Title: SDF4 (45 kDa calcium-binding protein), Gallus gallus

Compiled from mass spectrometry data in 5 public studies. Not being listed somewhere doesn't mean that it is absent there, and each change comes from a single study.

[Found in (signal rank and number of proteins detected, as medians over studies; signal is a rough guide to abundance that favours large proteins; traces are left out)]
* embryonic fibroblasts | rank 1100 of 2300 (1 study)
* bursa of Fabricius (Gallus gallus with Reticuloendotheliosis virus) | rank 2100 of 5600 (1 study)
* DT40 cells | rank 2500 of 6100 (1 study)
* midbrain | rank 3800 of 5800 (1 study)

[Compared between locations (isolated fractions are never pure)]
* migrasomes (collagen) vs cell body — Gallus gallus embryo cells — 5.5x higher (n=3)
* migrasomes (trypsin) vs cell body — Gallus gallus embryo cells — 3.8x higher (n=2)